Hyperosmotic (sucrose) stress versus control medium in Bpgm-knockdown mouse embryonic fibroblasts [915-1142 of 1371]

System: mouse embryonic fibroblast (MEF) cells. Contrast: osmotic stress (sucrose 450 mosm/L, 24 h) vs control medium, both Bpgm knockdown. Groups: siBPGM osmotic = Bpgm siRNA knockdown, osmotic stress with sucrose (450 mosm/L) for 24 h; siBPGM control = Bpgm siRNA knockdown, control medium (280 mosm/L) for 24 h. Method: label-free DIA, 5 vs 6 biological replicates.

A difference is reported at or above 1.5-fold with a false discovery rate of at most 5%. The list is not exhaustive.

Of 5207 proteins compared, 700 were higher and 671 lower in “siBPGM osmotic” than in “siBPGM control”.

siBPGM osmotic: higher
LLGL scribble cell polarity complex component 2 (Llgl2): 1.8×, 4/4 agree; Inner centromere protein (Incenp): 1.8×, 5/5 agree; Latent-transforming growth factor beta-binding protein 1 (Ltbp1): 1.8×, 5/5 agree; Receptor-type tyrosine-protein phosphatase kappa (Ptprk): 1.8×, 5/5 agree; Bromodomain-containing protein 2 (Brd2): 1.8×, 5/5 agree; ADP-ribose pyrophosphatase, mitochondrial (Nudt9): 1.8×, 5/5 agree; Lon protease homolog, mitochondrial (Lonp1): 1.8×, 5/5 agree; Cathepsin B (Ctsb): 1.8×, 4/5 agree; Thyroid hormone receptor-associated protein 3 (Thrap3): 1.8×, 5/5 agree; ETS translocation variant 3 (Etv3): 1.8×, 5/5 agree; Y+L amino acid transporter 2 (Slc7a6): 1.8×, 5/5 agree; Adhesion G protein-coupled receptor E5 (Adgre5): 1.8×, 5/5 agree; S-phase kinase-associated protein 2 (Skp2): 1.8×, 5/5 agree; Polyribonucleotide 5'-hydroxyl-kinase Clp1 (Clp1): 1.8×, 5/5 agree.
Translocating chain-associated membrane protein 1 (Tram1): 1.8×, 5/5 agree; Protein regulator of cytokinesis 1 (Prc1): 1.8×, 5/5 agree; Cell division cycle-associated protein 3 (Cdca3): 1.8×, 5/5 agree; Crooked neck-like protein 1 (Crnkl1): 1.8×, 5/5 agree; Separin (Espl1): 1.8×, 5/5 agree; Transmembrane protein 43 (Tmem43): 1.8×, 5/5 agree; Large ribosomal subunit protein mL45 (Mrpl45): 1.8×, 5/5 agree; Luc7-like protein 3 (Luc7l3): 1.8×, 5/5 agree; Calcium uptake protein 1, mitochondrial (Micu1): 1.8×, 5/5 agree; Exosome complex component RRP40 (Exosc3): 1.8×, 4/4 agree; Ras-related GTP-binding protein A (Rraga): 1.8×, 5/5 agree; U3 small nucleolar RNA-associated protein 18 homolog (Utp18): 1.8×, 5/5 agree; Translocation protein SEC62 (Sec62): 1.8×, 5/5 agree; MAGUK p55 subfamily member 7 (Mpp7): 1.8×, 5/5 agree.
Voltage-gated monoatomic cation channel TMEM109 (Tmem109): 1.8×, 5/5 agree; 3-keto-steroid reductase/17-beta-hydroxysteroid dehydrogenase 7 (Hsd17b7): 1.8×, 5/5 agree; Bifunctional arginine demethylase and lysyl-hydroxylase JMJD6 (Jmjd6): 1.8×, 5/5 agree; Protein NipSnap homolog 3B (Nipsnap3b): 1.8×, 5/5 agree; p21-activated protein kinase-interacting protein 1 (Pak1ip1): 1.8×, 5/5 agree; Long-chain-fatty-acid--CoA ligase 1 (Acsl1): 1.8×, 5/5 agree; Polypeptide N-acetylgalactosaminyltransferase 10 (Galnt10): 1.8×, 5/5 agree; ATP-dependent RNA helicase DDX54 (Ddx54): 1.8×, 5/5 agree; Ubiquitin-conjugating enzyme E2 J1 (Ube2j1): 1.8×, 5/5 agree; ADP-ribosylation factor-like protein 8B (Arl8b): 1.8×, 5/5 agree; Cyclin-dependent kinase 9 (Cdk9): 1.8×, 5/5 agree; RNA-binding protein 25 (Rbm25): 1.8×, 5/5 agree; Protein 4.1 (Epb41): 1.8×, 5/5 agree; Protein strawberry notch homolog 1 (Sbno1): 1.8×, 5/5 agree.
Electrogenic aspartate/glutamate antiporter SLC25A13, mitochondrial (Slc25a13): 1.8×, 5/5 agree; NADH dehydrogenase [ubiquinone] 1 beta subcomplex subunit 5, mitochondrial (Ndufb5): 1.8×, 5/5 agree; ATP-dependent 6-phosphofructokinase, muscle type (Pfkm): 1.8×, 5/5 agree; Aurora kinase B (Aurkb): 1.8×, 5/5 agree; Histone-lysine N-methyltransferase SETD1A (Setd1a): 1.8×, 5/5 agree; Breast cancer anti-estrogen resistance protein 1 (Bcar1): 1.8×, 5/5 agree; Nectin-2 (Nectin2): 1.8×, 5/5 agree; LYR motif-containing protein 4 (Lyrm4): 1.8×, 5/5 agree; ATP-dependent RNA helicase DHX15 (Dhx15): 1.8×, 5/5 agree; Solute carrier family 15 member 4 (Slc15a4): 1.8×, 5/5 agree; Very-long-chain 3-oxoacyl-CoA reductase (Hsd17b12): 1.8×, 5/5 agree; Casein kinase I isoform delta (Csnk1d/Csnk1e): 1.8×, 5/5 agree; ATP-dependent RNA helicase A (Dhx9): 1.8×, 5/5 agree; Growth hormone-inducible transmembrane protein (Ghitm): 1.8×, 4/5 agree.
Heterogeneous nuclear ribonucleoproteins C1/C2 (Hnrnpc): 1.7×, 5/5 agree; Synaptic vesicle membrane protein VAT-1 homolog (Vat1): 1.7×, 5/5 agree; 3-beta-hydroxysteroid-Delta(8),Delta(7)-isomerase (Ebp): 1.7×, 5/5 agree; Transmembrane protein 132A (Tmem132a): 1.7×, 5/5 agree; Beta-2-syntrophin (Sntb2): 1.7×, 5/5 agree; 2-oxoglutarate and iron-dependent oxygenase domain-containing protein 3 (Ogfod3): 1.7×, 5/5 agree; Periodic tryptophan protein 2 homolog (Pwp2): 1.7×, 5/5 agree; Long-chain-fatty-acid--CoA ligase 5 (Acsl5): 1.7×, 5/5 agree; RNA polymerase-associated protein LEO1 (Leo1): 1.7×, 5/5 agree; Zinc transporter ZIP10 (Slc39a10): 1.7×, 5/5 agree; Anoctamin-6 (Ano6): 1.7×, 5/5 agree; Induced myeloid leukemia cell differentiation protein Mcl-1 homolog (Mcl1): 1.7×, 5/5 agree; Phosphatidylinositol 4-phosphate 5-kinase type-1 gamma (Pip5k1c/Pip5k1a): 1.7×, 5/5 agree; pre-mRNA 3' end processing protein WDR33 (Wdr33): 1.7×, 5/5 agree.
Synaptogyrin-3 (Syngr3): 1.7×, 5/5 agree; Transmembrane 9 superfamily member 2 (Tm9sf2): 1.7×, 5/5 agree; Legumain (Lgmn): 1.7×, 5/5 agree; Dystroglycan 1 (Dag1): 1.7×, 5/5 agree; Transcriptional activator GLI3 (Gli3): 1.7×, 5/5 agree; Cyclic AMP-dependent transcription factor ATF-1 (Atf1/Creb1): 1.7×, 5/5 agree; Probable U3 small nucleolar RNA-associated protein 11 (Utp11): 1.7×, 5/5 agree; Serine/threonine-protein phosphatase 1 regulatory subunit 10 (Ppp1r10): 1.7×, 5/5 agree; KAT8 regulatory NSL complex subunit 2 (Kansl2): 1.7×, 5/5 agree; Actin-related protein 8 (Actr8): 1.7×, 5/5 agree; Transcriptional enhancer factor TEF-1 (Tead1): 1.7×, 5/5 agree; Rac GTPase-activating protein 1 (Racgap1): 1.7×, 5/5 agree; Stromal interaction molecule 1 (Stim1): 1.7×, 5/5 agree; Mitochondrial import receptor subunit TOM20 homolog (Tomm20): 1.7×, 5/5 agree.
Transmembrane protein 33 (Tmem33): 1.7×, 5/5 agree; General transcription factor 3C polypeptide 4 (Gtf3c4): 1.7×, 5/5 agree; Probable ATP-dependent RNA helicase DDX5 (Ddx5): 1.7×, 5/5 agree; THO complex subunit 2 (Thoc2): 1.7×, 5/5 agree; Vasorin (Vasn): 1.7×, 5/5 agree; F-box only protein 38 (Fbxo38): 1.7×, 5/5 agree; CMP-sialic acid transporter (Slc35a1): 1.7×, 2/2 agree; ADP/ATP translocase 2 (Slc25a5): 1.7×, 5/5 agree; Protein ECT2 (Ect2): 1.7×, 5/5 agree; Golgi-associated PDZ and coiled-coil motif-containing protein (Gopc): 1.7×, 5/5 agree; V-type proton ATPase catalytic subunit A (Atp6v1a): 1.7×, 5/5 agree; Phosphatase and actin regulator 4 (Phactr4): 1.7×, 5/5 agree; N-acetylglucosamine-6-sulfatase (Gns): 1.7×, 5/5 agree; Protein LYRIC (Mtdh): 1.7×, 5/5 agree.
G-protein coupled receptor 39 (Gpr39): 1.7×, 5/5 agree; KRR1 small subunit processome component homolog (Krr1): 1.7×, 5/5 agree; Pre-mRNA-processing factor 40 homolog A (Prpf40a): 1.7×, 5/5 agree; BMP-2-inducible protein kinase (Bmp2k): 1.7×, 5/5 agree; RNA-binding protein 34 (Rbm34): 1.7×, 5/5 agree; Deoxynucleotidyltransferase terminal-interacting protein 2 (Dnttip2): 1.7×, 5/5 agree; Probable ATP-dependent RNA helicase DDX49 (Ddx49): 1.7×, 5/5 agree; Elongin-A (Eloa): 1.7×, 5/5 agree; Prostaglandin F2 receptor negative regulator (Ptgfrn): 1.7×, 5/5 agree; Septin-6 (Septin6): 1.7×, 5/5 agree; Folliculin-interacting protein 1 (Fnip1): 1.7×, 5/5 agree; Heterogeneous nuclear ribonucleoproteins A2/B1 (Hnrnpa2b1): 1.7×, 5/5 agree; WD repeat-containing protein 3 (Wdr3): 1.7×, 5/5 agree; Galectin-8 (Lgals8): 1.7×, 5/5 agree.
Torsin-1A-interacting protein 1 (Tor1aip1): 1.7×, 5/5 agree; Matrin-3 (Matr3): 1.7×, 5/5 agree.

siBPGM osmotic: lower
Fibronectin (Fn1): 1.7×, 5/5 agree; UMP-CMP kinase (Cmpk1): 1.7×, 5/5 agree; EH domain-containing protein 2 (Ehd2): 1.7×, 5/5 agree; E3 ubiquitin-protein ligase RNF114 (Rnf114): 1.7×, 5/5 agree; Mitogen-activated protein kinase 14 (Mapk14): 1.7×, 4/5 agree; Nuclear receptor coactivator 3 (Ncoa3): 1.7×, 4/4 agree; Acyl carrier protein, mitochondrial (Ndufab1): 1.7×, 4/4 agree; NEDD8-conjugating enzyme Ubc12 (Ube2m): 1.7×, 5/5 agree; Proteasome assembly chaperone 1 (Psmg1): 1.7×, 5/5 agree; Zinc finger Ran-binding domain-containing protein 2 (Zranb2): 1.7×, 5/5 agree; Exportin-4 (Xpo4): 1.7×, 5/5 agree; Antiviral innate immune response receptor RIG-I (Rigi): 1.7×, 5/5 agree; Nuclear autoantigenic sperm protein (Nasp): 1.7×, 5/5 agree.
Myosin light polypeptide 6 (Myl6): 1.7×, 5/5 agree; SLIT-ROBO Rho GTPase-activating protein 2 (Srgap2): 1.7×, 5/5 agree; DNA polymerase epsilon catalytic subunit A (Pole): 1.7×, 5/5 agree; Transport and Golgi organization protein 6 homolog (Tango6): 1.7×, 5/5 agree; Methylthioribose-1-phosphate isomerase (Mri1): 1.7×, 5/5 agree; Microtubule-associated protein 6 (Map6): 1.7×, 5/5 agree; Microtubule-associated protein 4 (Map4): 1.7×, 5/5 agree; Dual E2 ubiquitin-conjugating enzyme/E3 ubiquitin-protein ligase BIRC6 (Birc6): 1.7×, 5/5 agree; Protein phosphatase 1 regulatory subunit 7 (Ppp1r7): 1.7×, 5/5 agree; Uveal autoantigen with coiled-coil domains and ankyrin repeats (Uaca): 1.7×, 5/5 agree; Ubiquitin carboxyl-terminal hydrolase 16 (Usp16): 1.7×, 4/4 agree; Galactokinase (Galk1): 1.7×, 5/5 agree; Drebrin-like protein (Dbnl): 1.7×, 5/5 agree.
Nucleosome assembly protein 1-like 4 (Nap1l4): 1.7×, 5/5 agree; DNA primase small subunit (Prim1): 1.7×, 5/5 agree; Condensin-2 complex subunit H2 (Ncaph2): 1.7×, 5/5 agree; Protein O-GlcNAcase (Oga): 1.7×, 5/5 agree; Dual specificity mitogen-activated protein kinase kinase 2 (Map2k2): 1.7×, 5/5 agree; Structural maintenance of chromosomes protein 6 (Smc6): 1.7×, 5/5 agree; CDK-activating kinase assembly factor MAT1 (Mnat1): 1.7×, 5/5 agree; PIH1 domain-containing protein 1 (Pih1d1): 1.7×, 5/5 agree; Dynactin subunit 1 (Dctn1): 1.7×, 5/5 agree; X-ray repair cross-complementing protein 5 (Xrcc5): 1.7×, 5/5 agree; DNA primase large subunit (Prim2): 1.7×, 5/5 agree; Tubulin beta-2B chain (Tubb2b): 1.7×, 5/5 agree; Acidic leucine-rich nuclear phosphoprotein 32 family member B (Anp32b): 1.7×, 5/5 agree.
Glyoxylate reductase/hydroxypyruvate reductase (Grhpr): 1.7×, 5/5 agree; Bromodomain-containing protein 3 (Brd3): 1.7×, 5/5 agree; NmrA-like family domain-containing protein 1 (Nmral1): 1.7×, 5/5 agree; Mannose-6-phosphate isomerase (Mpi): 1.7×, 5/5 agree; tRNA (guanine(37)-N(1))-methyltransferase (Trmt5): 1.7×, 5/5 agree; Chaperone Ric-8A (Ric8a): 1.7×, 5/5 agree; Pyridoxal kinase (Pdxk): 1.7×, 5/5 agree; Ubiquitin-conjugating enzyme E2 H (Ube2h): 1.7×, 5/5 agree; Sepiapterin reductase (Spr): 1.7×, 5/5 agree; Protein RCC2 (Rcc2): 1.7×, 5/5 agree; E3 ubiquitin-protein ligase HUWE1 (Huwe1): 1.7×, 5/5 agree; Bifunctional polynucleotide phosphatase/kinase (Pnkp): 1.7×, 5/5 agree; 14 kDa phosphohistidine phosphatase (Phpt1): 1.7×, 5/5 agree.
Nuclear factor NF-kappa-B p105 subunit (Nfkb1): 1.7×, 5/5 agree; Deubiquitinase OTUD6B (Otud6b): 1.7×, 5/5 agree; NEDD8-activating enzyme E1 regulatory subunit (Nae1): 1.7×, 5/5 agree; Translationally-controlled tumor protein (Tpt1): 1.7×, 5/5 agree; Omega-amidase NIT2 (Nit2): 1.7×, 5/5 agree; Ral GTPase-activating protein subunit beta (Ralgapb): 1.7×, 5/5 agree; Flavin reductase (NADPH) (Blvrb): 1.7×, 5/5 agree; Annexin A7 (Anxa7): 1.6×, 5/5 agree; Arf-GAP with Rho-GAP domain, ANK repeat and PH domain-containing protein 1 (Arap1): 1.6×, 5/5 agree; Replication factor C subunit 1 (Rfc1): 1.6×, 5/5 agree; Tudor domain-containing protein 3 (Tdrd3): 1.6×, 4/4 agree; Chloride intracellular channel protein 1 (Clic1): 1.6×, 5/5 agree; Girdin (Ccdc88a): 1.6×, 5/5 agree.
PCNA-associated factor (Pclaf): 1.6×, 5/5 agree; Vacuolar protein sorting-associated protein 4A (Vps4a): 1.6×, 4/5 agree; Polyadenylate-binding protein-interacting protein 1 (Paip1): 1.6×, 5/5 agree; SUMO-conjugating enzyme UBC9 (Ube2i): 1.6×, 5/5 agree; Mitochondrial tRNA methylthiotransferase CDK5RAP1 (Cdk5rap1): 1.6×, 3/3 agree; ADP-ribosylation factor GTPase-activating protein 1 (Arfgap1): 1.6×, 5/5 agree; Transcriptional regulator QRICH1 (Qrich1): 1.6×, 5/5 agree; Phosphofurin acidic cluster sorting protein 1 (Pacs1): 1.6×, 4/5 agree; Peptidyl-prolyl cis-trans isomerase FKBP5 (Fkbp5): 1.6×, 5/5 agree; Gasdermin-D (Gsdmd): 1.6×, 5/5 agree; Latexin (Lxn): 1.6×, 5/5 agree; Arf-GAP with SH3 domain, ANK repeat and PH domain-containing protein 1 (Asap1): 1.6×, 5/5 agree; Rho GDP-dissociation inhibitor 1 (Arhgdia): 1.6×, 5/5 agree.
Dynactin subunit 2 (Dctn2): 1.6×, 5/5 agree; AH receptor-interacting protein (Aip): 1.6×, 5/5 agree; Kinetochore-associated protein 1 (Kntc1): 1.6×, 5/5 agree; Rho guanine nucleotide exchange factor 2 (Arhgef2): 1.6×, 5/5 agree; Peptidyl-prolyl cis-trans isomerase C (Ppic): 1.6×, 5/5 agree; Serine/threonine-protein phosphatase 2A 56 kDa regulatory subunit alpha isoform (Ppp2r5a): 1.6×, 5/5 agree; Proteasome activator complex subunit 1 (Psme1): 1.6×, 5/5 agree; Caprin-1 (Caprin1): 1.6×, 5/5 agree; Heterogeneous nuclear ribonucleoprotein U-like protein 1 (Hnrnpul1): 1.6×, 5/5 agree; Pleckstrin homology-like domain family B member 1 (Phldb1): 1.6×, 5/5 agree; Inosine-5'-monophosphate dehydrogenase 2 (Impdh2): 1.6×, 5/5 agree; AP2-associated protein kinase 1 (Aak1): 1.6×, 5/5 agree; Ubiquitin carboxyl-terminal hydrolase MINDY-1 (Mindy1): 1.6×, 4/4 agree.
Rho-associated protein kinase 2 (Rock2): 1.6×, 5/5 agree; Peroxiredoxin-6 (Prdx6): 1.6×, 5/5 agree; B-cell CLL/lymphoma 7 protein family member C (Bcl7c): 1.6×, 4/5 agree; Mannose-1-phosphate guanylyltransferase regulatory subunit alpha (Gmppa): 1.6×, 5/5 agree; UPF0488 protein C8orf33 homolog (Q3U6N9): 1.6×, 5/5 agree; Annexin A8 (Anxa8): 1.6×, 5/5 agree; Polypyrimidine tract-binding protein 3 (Ptbp3): 1.6×, 5/5 agree; Tumor protein D52 (Tpd52): 1.6×, 4/5 agree; RNA-binding motif, single-stranded-interacting protein 1 (Rbms1): 1.6×, 5/5 agree; Anamorsin (Ciapin1): 1.6×, 5/5 agree; Pleckstrin homology domain-containing family A member 2 (Plekha2): 1.6×, 5/5 agree; WD repeat and HMG-box DNA-binding protein 1 (Wdhd1): 1.6×, 5/5 agree; Biliverdin reductase A (Blvra): 1.6×, 5/5 agree.
Ras and Rab interactor 1 (Rin1): 1.6×, 5/5 agree; MYG1 exonuclease (Myg1): 1.6×, 5/5 agree; Axin interactor, dorsalization-associated protein (Aida): 1.6×, 5/5 agree; Glycosyltransferase 8 domain-containing protein 1 (Glt8d1): 1.6×, 5/5 agree; Cytochrome c oxidase assembly factor 3 homolog, mitochondrial (Coa3): 1.6×, 5/5 agree; COP9 signalosome complex subunit 4 (Cops4): 1.6×, 5/5 agree; Ubiquitin carboxyl-terminal hydrolase 8 (Usp8): 1.6×, 5/5 agree; Negative elongation factor B (Nelfb): 1.6×, 5/5 agree; Tubulin-specific chaperone A (Tbca): 1.6×, 5/5 agree; Tubulin gamma-1 chain (Tubg1): 1.6×, 5/5 agree.